Title: rpoA (DNA-directed RNA polymerase subunit alpha) in Escherichia coli

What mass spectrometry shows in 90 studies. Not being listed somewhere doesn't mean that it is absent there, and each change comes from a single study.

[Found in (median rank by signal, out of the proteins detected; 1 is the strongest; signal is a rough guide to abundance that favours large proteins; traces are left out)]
• cultured cells (Escherichia coli with Escherichia virus T7) — no. 61 of 2700 (1 study)
• cultured cells (Escherichia coli with Piromyces finnis) — no. 48 of 1600 (1 study)
• adhered cells — no. 40 of 1000 (1 study)
• cultured cells (Escherichia coli with Eggerthella lenta) — no. 49 of 1300 (1 study)
• cultured cells (Escherichia coli with Escherichia phage hildybeyeler) — no. 73 of 2400 (1 study)
• cultured cells — no. 65 of 1600 (72 studies, middle half 49 to 82)
• biofilm — no. 160 of 2100 (2 studies, 75 to 250)
• SNU-C5 cells (Homo sapiens with Escherichia coli) — no. 3300 of 9100 (1 study)

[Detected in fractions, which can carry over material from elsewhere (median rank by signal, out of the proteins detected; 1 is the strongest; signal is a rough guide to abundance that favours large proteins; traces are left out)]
• cultured cells, 20S particles — no. 13 of 1100 (1 study)
• cultured cells, 30S ribosomal particles — no. 25 of 1000 (1 study)
• cultured cells, inclusion bodies — no. 27 of 1100 (1 study)
• culture medium (Escherichia phage lambda with Escherichia coli) — no. 37 of 1500 (1 study)
• cultured cells, soluble fraction — no. 44 of 2100 (1 study)
• cultured cells, membrane vesicles, gradient fraction 2 — no. 30 of 760 (1 study)
• cultured cells, soluble high molecular weight fraction — no. 47 of 1800 (1 study)
• cultured cells, 40S particles — no. 36 of 1000 (1 study)
• cultured cells, Tris-soluble fraction — no. 42 of 830 (1 study)
• colony biofilm, outer membrane and extracellular matrix — no. 47 of 610 (1 study)
• cultured cells, 50S ribosomal particles — no. 62 of 860 (1 study)
• cultured cells, insoluble fraction — no. 88 of 1500 (4 studies, 44 to 120)
• cultured cells, extracellular vesicles — no. 100 of 750 (1 study)
• cultured cells, protein aggregates — no. 190 of 2400 (1 study)
• cultured cells, OOPS interphase — no. 150 of 1100 (1 study)
• cultured cells, ribosomes — no. 120 of 660 (1 study)
• cultured cells, membrane vesicles, gradient fraction 11 — no. 210 of 1900 (1 study)
• cultured cells, membrane vesicles, gradient fraction 3 — no. 200 of 1600 (1 study)
• cultured cells, Tris/SDS-soluble fraction — no. 140 of 650 (1 study)
• cultured cells, membrane vesicles, gradient fraction 8 — no. 260 of 2000 (1 study)
• cultured cells, membrane vesicles — no. 260 of 1500 (1 study)
• cultured cells, cell surface — no. 190 of 700 (1 study)
• cultured cells, membranes — no. 300 of 1600 (2 studies, 280 to 320)
• cultured cells, membrane vesicles, gradient fraction 7 — no. 400 of 2000 (1 study)
• cultured cells, membrane vesicles, gradient fraction 6 — no. 560 of 2000 (1 study)
• cultured cells, membrane vesicles, gradient fraction 5 — no. 590 of 2000 (1 study)

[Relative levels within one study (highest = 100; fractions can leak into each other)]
• fractions of cultured cells: membrane vesicles, gradient fraction 2 100, membrane vesicles, gradient fraction 3 31, membrane vesicles, gradient fraction 11 31, membrane vesicles, gradient fraction 8 27, down to membrane vesicles, gradient fraction 4 12
• fractions of cultured cells: Tris-soluble fraction 100, Tris/SDS-soluble fraction 42, Tris/Triton X-100-soluble fraction 14

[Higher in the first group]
• Escherichia coli W3110 Δrha cells carrying a rhamnose-inducible expression vector, grown in LB; periplasmic hGH production (DsbA signal peptide) vs empty vector: 2.2-fold (n=3)
• Escherichia coli W3110 Δrha cells carrying a rhamnose-inducible expression vector, grown in LB; periplasmic hGH production (OmpA signal peptide) vs empty vector: 1.7-fold (n=3)
• Escherichia coli K-12 cells growing in LB; 90 min outgrowth vs stationary phase (0 min): 2.1-fold (n=2)
• human SNU-C5 colorectal cancer cells; EPEC-0 infection (2 h) vs uninfected: 9.2-fold (n=2)
• human SNU-C5 colorectal cancer cells; EPEC-1 infection (2 h) vs uninfected: 46-fold (n=2)
• human SNU-C5 colorectal cancer cells; EPEC-2 infection (2 h) vs uninfected: 37-fold (n=2)
• human SNU-C5 colorectal cancer cells; EPEC-1 TirAA infection (2 h) vs uninfected: 55-fold (n=2)

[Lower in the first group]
• OOPS interphase (protein-RNA adducts) from UV-cross-linked Escherichia coli K-12 DH5α cells grown in M9LB medium; early stationary phase vs exponential phase: 1.5-fold (n=3)

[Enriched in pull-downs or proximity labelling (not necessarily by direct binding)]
• anti-FLAG pull-downs from Escherichia coli K12 lysate with TEV elution; RpoB-SPA pull-down vs untagged K12 mock pull-down: 250-fold (n=3, technical repeats)
• anti-FLAG pull-downs from formaldehyde-crosslinked Escherichia coli MG1655 cultures; RpoC-3xFLAG pull-down vs no-FLAG control pull-down: 77-fold (n=3)
• anti-FLAG pull-downs from formaldehyde-crosslinked Escherichia coli MG1655 cultures; CedA-3xFLAG pull-down vs no-FLAG control pull-down: 4.3-fold (n=3)
• soluble lysate of Escherichia coli on Ni-NTA columns; Resc4 pull-down vs column without bait: 5.5-fold (n=2)

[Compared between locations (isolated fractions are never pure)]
• Escherichia coli K-12 MG1655 cells grown in LB to early stationary phase; Tris/Triton X-100-soluble fraction vs Tris-soluble fraction: 4.9-fold lower (n=3)
• Escherichia coli K-12 MG1655 cells grown in LB to early stationary phase; Tris/SDS-soluble fraction vs Tris-soluble fraction: 2.4-fold lower (n=3)